Title: Arabidopsis thaliana BLH4 (BEL1-like homeodomain protein 4)

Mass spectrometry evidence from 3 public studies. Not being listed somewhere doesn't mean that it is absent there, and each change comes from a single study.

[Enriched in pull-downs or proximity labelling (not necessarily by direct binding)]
- GBPL3-TurboID-3HA pull-down vs wild-type control pull-down, in streptavidin pull-downs from biotin-treated 7-day-old Arabidopsis thaliana seedlings: quantified only in GBPL3 bait (n=2)
- ACINUSΔRSB-TurboID vs TurboID-YFP control, in streptavidin pull-downs from 10-day-old Arabidopsis thaliana seedlings: 7x (n=3)
- CHR4 pull-down vs YFP alone, in GFP-trap pull-downs from nuclei of Arabidopsis thaliana shoot tissue: 47x (n=3)
- AP1 pull-down vs YFP alone, in GFP-trap pull-downs from nuclei of Arabidopsis thaliana shoot tissue: quantified only in AP1 bait (n=3)